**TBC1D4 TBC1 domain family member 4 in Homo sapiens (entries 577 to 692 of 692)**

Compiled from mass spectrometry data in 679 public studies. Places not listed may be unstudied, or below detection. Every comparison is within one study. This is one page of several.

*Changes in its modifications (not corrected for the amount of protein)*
S566 phosphorylation (O60343): DYRK1B-SFB overexpression (doxycycline, 36 h) vs DYRK1B control line [human RPE1 epithelial cells]: 5.3× lower (n=2)
S569 phosphorylation (O60343): lapatinib (2 h) vs DMSO [human OE19 oesophageal adenocarcinoma cells]: 5.5× lower (n=3)
S569 phosphorylation (O60343): cisplatin for 24 h vs untreated, V5 control cells [human OVCAR5 ovarian cancer cells]: 2.4× lower (n=4)
S569 phosphorylation (O60343): brigatinib (2.5 µM, 1 h) vs untreated [human OVCAR-8 ovarian cancer cells]: 2× lower (n=3)
S569 phosphorylation (O60343): brigatinib (2.5 µM, 24 h) vs untreated [human OVCAR-8 ovarian cancer cells]: 2.2× lower (n=3)
S569 phosphorylation (O60343): clustered ephrin-A1-Fc (20 min) vs Fc control [human PC-3 prostate cancer cells, serum-starved overnight]: 2.4× lower (n=4)
S569 phosphorylation (O60343): SCF (8 min) vs untreated [human skin-derived mast cells cultured from skin]: 2× higher (n=3)
S569 phosphorylation (O60343): SCF (30 min) vs untreated [human skin-derived mast cells cultured from skin]: 2.4× higher (n=3)
S569 phosphorylation (O60343): SCF (8 min) vs untreated [human skin-derived mast cells cultured from foreskin tissue]: 2× higher (n=3)
S569 phosphorylation (O60343): SCF (30 min) vs untreated [human skin-derived mast cells cultured from foreskin tissue]: 2.4× higher (n=3)
S570 phosphorylation (O60343): 10% serum (10 min) vs untreated [human DLD-1 cells]: 1.7× lower (n=4)
S570 phosphorylation (O60343): MRTX1257 (24 h) vs DMSO [human NCI-H358 lung cancer cells]: 1.5× lower (n=4)
S570 phosphorylation (O60343): MK2206 Akt inhibitor vs DMSO, both with IGF1 [human HEK293 cells]: 2.7× lower (n=3)
S570 phosphorylation (O60343): cisplatin for 24 h vs untreated, V5-CT45 cells [human OVCAR5 ovarian cancer cells]: 1.9× lower (n=4)
S570 phosphorylation (O60343): vvDD-IL2 vaccinia virus infection vs mock [human PANC-1 pancreatic carcinoma cells]: 2.2× lower (n=4)
S570 phosphorylation (O60343): DYRK1A(WT)-SFB overexpression vs parental [human RPE-1 retinal pigment epithelial cells]: 1.4× higher (n=4)
S570 phosphorylation (O60343): 1Ins analog (10 nM, 15 min) vs unstimulated [human SH-SY5Y neuroblastoma cells, serum-starved for 4 h]: quantified only in 1Ins analog (n=6)
S588 phosphorylation (O60343): 30 min anti-IgM stimulation vs unstimulated, both with DMSO solvent [human BL-2 Burkitt lymphoma cells]: 1.5× higher (n=2)
S588 phosphorylation (O60343): VEGFA (15 min) vs untreated [human coronary artery endothelial cells in culture]: 2× higher (n=4)
S588 phosphorylation (O60343): bFGF (50 ng/ml, 5 min) vs PBS, both with DMSO pretreatment [human D425 medulloblastoma cells]: 1.3× higher (n=3)
S588 phosphorylation (O60343): bFGF (50 ng/ml, 5 min) vs PBS, both with Prostetin pretreatment [human D425 medulloblastoma cells]: 1.4× higher (n=3)
S588 phosphorylation (O60343): 10% serum (10 min) vs untreated [human DLD-1 cells]: 2.1× higher (n=4)
S588 phosphorylation (O60343): MRTX1257 (24 h) vs DMSO [human NCI-H358 lung cancer cells]: 2.9× lower (n=4)
S588 phosphorylation (O60343): 10% serum (10 min) vs untreated [human HaCaT cells]: 3.4× higher (n=4)
S588 phosphorylation (O60343): 10% serum (10 min) vs untreated [human HepG2 cells]: 2× higher (n=4)
S588 phosphorylation (O60343): activation for 6 h vs unstimulated [human Jurkat T cells]: 1.7× lower (n=3)
S588 phosphorylation (O60343): FGF4 (1 h) vs untreated [human MCF-7 breast cancer cells]: 2.6× higher (n=3)
S588 phosphorylation (O60343): MRTX1257 (24 h) vs DMSO [human MIA PaCa-2 pancreatic cancer cells]: 1.6× lower (n=4)
S588 phosphorylation (O60343): 10% serum (10 min) vs untreated [human MIA PaCa-2 cells]: 2× higher (n=4)
S588 phosphorylation (O60343): 10% serum (10 min) vs untreated [human ML-1 cells]: 1.6× higher (n=4)
S588 phosphorylation (O60343): lapatinib (2 h) vs DMSO [human OE19 oesophageal adenocarcinoma cells]: 5.5× lower (n=3)
S588 phosphorylation (O60343): clustered ephrin-A1-Fc (20 min) vs Fc control [human PC-3 prostate cancer cells, serum-starved overnight]: 3.6× lower (n=4)
S588 phosphorylation (O60343): 2 µM rosiglitazone vs solvent control [differentiated human SGBS adipocytes at day 12]: 8.8× higher (n=4)
S588 phosphorylation (O60343): differentiated adipocytes (solvent) vs preadipocytes [differentiated human SGBS adipocytes at day 12 vs human SGBS preadipocytes]: 5.1× lower (n=4)
S588 phosphorylation (O60343): insulin (10 nM, 15 min) vs unstimulated [human SH-SY5Y neuroblastoma cells, serum-starved for 4 h]: 5.4× higher (n=5)
S588 phosphorylation (O60343): IGF-1 (10 nM, 15 min) vs unstimulated [human SH-SY5Y neuroblastoma cells, serum-starved for 4 h]: 5.4× higher (n=6)
S588 phosphorylation (O60343): 1Ins analog (10 nM, 15 min) vs unstimulated [human SH-SY5Y neuroblastoma cells, serum-starved for 4 h]: 5.4× higher (n=6)
S588 phosphorylation (O60343): SCF (8 min) vs untreated [human skin-derived mast cells cultured from skin]: 1.8× higher (n=3)
S588 phosphorylation (O60343): SCF (30 min) vs untreated [human skin-derived mast cells cultured from skin]: 2.2× higher (n=3)
S588 phosphorylation (O60343): SCF (8 min) vs untreated [human skin-derived mast cells cultured from foreskin tissue]: 1.8× higher (n=3)
S588 phosphorylation (O60343): SCF (30 min) vs untreated [human skin-derived mast cells cultured from foreskin tissue]: 2.2× higher (n=3)
S588 phosphorylation (O60343): 4 days vs 0 min of differentiation [human pluripotent stem cells differentiating into cerebral organoids]: 1.4× higher (n=4)
S588 phosphorylation (O60343): 8 days vs 0 min of differentiation [human pluripotent stem cells differentiating into cerebral organoids]: 1.6× higher (n=4)
S588 phosphorylation (O60343): MRTX1257 (24 h) vs DMSO [human SW837 colorectal cancer cells]: 2.3× lower (n=4)
S588 phosphorylation (O60343): MRTX1257 (72 h) vs DMSO [human SW837 colorectal cancer cells]: 1.8× lower (n=4)
S588 phosphorylation (O60343): 10 µM L41 (72 h) vs untreated [human U251 glioblastoma cells]: 3.3× lower (n=4)
S588 and/or S591 phosphorylation (O60343): doxycycline-induced KRAS G12D vs vehicle [human iPSC-derived alveolar epithelial type 2 cells carrying doxycycline-inducible KRAS G12D]: 2.1× lower (n=4)
S591 phosphorylation (O60343): 30 min anti-IgM stimulation vs unstimulated, both with DMSO solvent [human BL-2 Burkitt lymphoma cells]: 2.2× lower (n=2)
S591 phosphorylation (O60343): 10% serum (10 min) vs untreated [human BT-474 cells]: 3.1× lower (n=4)
S591 phosphorylation (O60343): 10% serum (10 min) vs untreated [human cardiac myocytes (HCM) in culture]: 5× lower (n=4)
S591 phosphorylation (O60343): VEGFA (5 min) vs untreated [human coronary artery endothelial cells in culture]: 2.8× lower (n=4)
S591 phosphorylation (O60343): VEGFA (15 min) vs untreated [human coronary artery endothelial cells in culture]: 21× lower (n=4)
S591 phosphorylation (O60343): 10% serum (10 min) vs untreated [human DLD-1 cells]: 4.2× lower (n=4)
S591 phosphorylation (O60343): MRTX1257 (24 h) vs DMSO [human NCI-H358 lung cancer cells]: 2× higher (n=4)
S591 phosphorylation (O60343): 10% serum (10 min) vs untreated [human HaCaT cells]: 10× lower (n=4)
S591 phosphorylation (O60343): 10% serum (10 min) vs untreated [human HepG2 cells]: 2.3× lower (n=4)
S591 phosphorylation (O60343): calcium ionophore-derived EVs (30 min) vs PBS [human HMEC-1 microvascular endothelial cells]: 1.9× lower (n=3)
S591 phosphorylation (O60343): 10% serum (10 min) vs untreated [human MIA PaCa-2 cells]: 4.7× lower (n=4)
S591 phosphorylation (O60343): 10% serum (10 min) vs untreated [human ML-1 cells]: 29× lower (n=4)
S591 phosphorylation (O60343): lapatinib (24 h) vs DMSO [human OE19 oesophageal adenocarcinoma cells]: 2.8× higher (n=3)
S591 phosphorylation (O60343): USP7 inhibitor (2 h) vs untreated [human retinal pigment epithelial cells]: 1.8× higher (n=3)
S591 phosphorylation (O60343): LY2874455 (100 nM) vs FGF1 (100 ng/ml) [human RMS559 rhabdomyosarcoma cells (FGFR4 V550L)]: 3.2× higher (n=3)
S591 phosphorylation (O60343): 2 µM rosiglitazone vs solvent control [differentiated human SGBS adipocytes at day 12]: quantified only in rosiglitazone (n=4)
S591 phosphorylation (O60343): SCF (8 min) vs untreated [human skin-derived mast cells cultured from skin]: 3.2× lower (n=3)
S591 phosphorylation (O60343): SCF (30 min) vs untreated [human skin-derived mast cells cultured from skin]: 2.9× lower (n=3)
S591 phosphorylation (O60343): SCF (8 min) vs untreated [human skin-derived mast cells cultured from foreskin tissue]: 3.2× lower (n=3)
S591 phosphorylation (O60343): SCF (30 min) vs untreated [human skin-derived mast cells cultured from foreskin tissue]: 2.9× lower (n=3)
S591 phosphorylation (O60343): LB-100 (4 µM, 12 h) vs untreated [human SW-480 colorectal adenocarcinoma cells]: 1.6× lower (n=4)
S591 phosphorylation (O60343): trametinib (1 µM, 2 h) vs DMSO [human WM239a melanoma cells stably expressing BRAF V600E]: 33× higher (n=4)
S591 phosphorylation (O60343): 100 nM trametinib (2 h) vs DMSO [human WM239a melanoma cells stably transfected with empty vector]: 5.7× higher (n=4)
S595 phosphorylation (O60343): cisplatin for 24 h vs untreated, V5-CT45 cells [human OVCAR5 ovarian cancer cells]: 2× higher (n=4)
S595 and/or S600 phosphorylation (O60343): brigatinib (2.5 µM, 24 h) vs untreated [human OVCAR-8 ovarian cancer cells]: 4× lower (n=3)
S597 phosphorylation (O60343): cisplatin for 24 h vs untreated, V5-CT45 cells [human OVCAR5 ovarian cancer cells]: 1.9× higher (n=4)
S600 phosphorylation (O60343): cisplatin for 24 h vs untreated, V5-CT45 cells [human OVCAR5 ovarian cancer cells]: 1.8× higher (n=4)
S600 phosphorylation (O60343): SCF (8 min) vs untreated [human skin-derived mast cells cultured from skin]: quantified only in SCF 8 min (n=3)
S600 phosphorylation (O60343): SCF (30 min) vs untreated [human skin-derived mast cells cultured from skin]: quantified only in SCF 30 min (n=3)
S600 phosphorylation (O60343): SCF (8 min) vs untreated [human skin-derived mast cells cultured from foreskin tissue]: quantified only in SCF 8 min (n=3)
S600 phosphorylation (O60343): SCF (30 min) vs untreated [human skin-derived mast cells cultured from foreskin tissue]: quantified only in SCF 30 min (n=3)
S648 phosphorylation (O60343): cisplatin for 24 h vs untreated, V5-CT45 cells [human OVCAR5 ovarian cancer cells]: 3.2× higher (n=4)
S66 phosphorylation (O60343): additional 10% serum (10 min) vs untreated [human SU-DHL-4 cells]: 6.5× lower (n=4)
S666 phosphorylation (O60343): MRTX1257 (24 h) vs DMSO [human NCI-H358 lung cancer cells]: 1.5× lower (n=4)
S666 phosphorylation (O60343): lapatinib (2 h) vs DMSO [human OE19 oesophageal adenocarcinoma cells]: 7.1× lower (n=3)
S666 phosphorylation (O60343): vvDD-IL2 vaccinia virus infection vs mock [human PANC-1 pancreatic carcinoma cells]: 1.4× lower (n=4)
S666 phosphorylation (O60343): okadaic acid vs untreated [human retinal pigment epithelial cells]: 1.5× lower (n=3)
S666 phosphorylation (O60343): MRTX1257 (24 h) vs DMSO [human SW837 colorectal cancer cells]: 1.7× lower (n=4)
S751 phosphorylation (O60343): 10% serum (10 min) vs untreated [human DLD-1 cells]: 140× higher (n=4)
S751 phosphorylation (O60343): 10% serum (10 min) vs untreated [human HepG2 cells]: 5.3× higher (n=4)
S751 phosphorylation (O60343): cisplatin for 24 h vs untreated, V5 control cells [human OVCAR5 ovarian cancer cells]: 2.9× higher (n=4)
S754 phosphorylation (O60343): 10% serum (10 min) vs untreated [human DLD-1 cells]: 290× lower (n=4)
S754 phosphorylation (O60343): MRTX1257 (24 h) vs DMSO [human NCI-H358 lung cancer cells]: 1.9× higher (n=4)
S754 phosphorylation (O60343): 10% serum (10 min) vs untreated [human HaCaT cells]: 100× lower (n=4)
S754 phosphorylation (O60343): 10% serum (10 min) vs untreated [human HepG2 cells]: 2× lower (n=4)
S754 phosphorylation (O60343): cisplatin for 24 h vs untreated, V5 control cells [human OVCAR5 ovarian cancer cells]: 2.4× higher (n=4)
S754 phosphorylation (O60343): cisplatin for 24 h vs untreated, V5-CT45 cells [human OVCAR5 ovarian cancer cells]: 2.6× higher (n=4)
S754 phosphorylation (O60343): kinase-dead DYRK1A(K188R)-SFB vs wild-type DYRK1A-SFB overexpression [human RPE-1 retinal pigment epithelial cells]: 1.4× lower (n=4)
S754 phosphorylation (O60343): LB-100 (4 µM, 12 h) vs untreated [human SW-480 colorectal adenocarcinoma cells]: quantified only in untreated (n=4)
S757 phosphorylation (O60343): Salmonella infection (2 h) vs uninfected [human HCT116 cells]: 1.9× higher (n=3)
S757 phosphorylation (O60343): Salmonella infection for 2 h vs 30 min [human HCT116 cells]: 2× higher (n=3)
S757 phosphorylation (O60343): cisplatin for 24 h vs untreated, V5-CT45 cells [human OVCAR5 ovarian cancer cells]: 1.9× higher (n=4)
S759 phosphorylation (O60343): doxycycline-induced KRAS G12D vs vehicle [human iPSC-derived alveolar epithelial type 2 cells carrying doxycycline-inducible KRAS G12D]: 1.4× lower (n=4)
S787 phosphorylation (O60343): SARS-CoV-2 infection (24 h) vs mock [human A549-ACE2 cells]: 2× lower (n=3)
S787 phosphorylation (O60343): cisplatin for 24 h vs untreated, V5-CT45 cells [human OVCAR5 ovarian cancer cells]: 1.8× higher (n=4)
S787 phosphorylation (O60343): SCF (30 min) vs untreated [human skin-derived mast cells cultured from skin]: 1.7× higher (n=3)
S787 phosphorylation (O60343): SCF (30 min) vs untreated [human skin-derived mast cells cultured from foreskin tissue]: 1.7× higher (n=3)
T568 phosphorylation (O60343): 10% serum (10 min) vs untreated [human BT-474 cells]: 1.6× lower (n=4)
T568 phosphorylation (O60343): 10% serum (10 min) vs untreated [human cardiac myocytes (HCM) in culture]: 2.1× higher (n=4)
T568 phosphorylation (O60343): 10% serum (10 min) vs untreated [human ML-1 cells]: 2.5× higher (n=4)
T642 phosphorylation (O60343): 10% serum (10 min) vs untreated [human cardiac myocytes (HCM) in culture]: 1.9× higher (n=4)
T642 phosphorylation (O60343): 10% serum (10 min) vs untreated [human HaCaT cells]: 4.8× higher (n=4)
T642 phosphorylation (O60343): Salmonella infection (30 min) vs uninfected [human HCT116 cells]: 2× higher (n=3)
T642 phosphorylation (O60343): Salmonella infection (2 h) vs uninfected [human HCT116 cells]: 1.9× higher (n=3)
T642 phosphorylation (O60343): 10% serum (10 min) vs untreated [human HepG2 cells]: 12× higher (n=4)
T642 phosphorylation (O60343): activation for 15 min vs unstimulated [human Jurkat T cells]: 1.8× lower (n=3)
T642 phosphorylation (O60343): 10% serum (10 min) vs untreated [human ML-1 cells]: 24× higher (n=4)
T642 phosphorylation (O60343): 2 µM rosiglitazone vs solvent control [differentiated human SGBS adipocytes at day 12]: quantified only in rosiglitazone (n=4)
T642 phosphorylation (O60343): differentiated adipocytes (solvent) vs preadipocytes [differentiated human SGBS adipocytes at day 12 vs human SGBS preadipocytes]: quantified only in preadipocytes (n=4)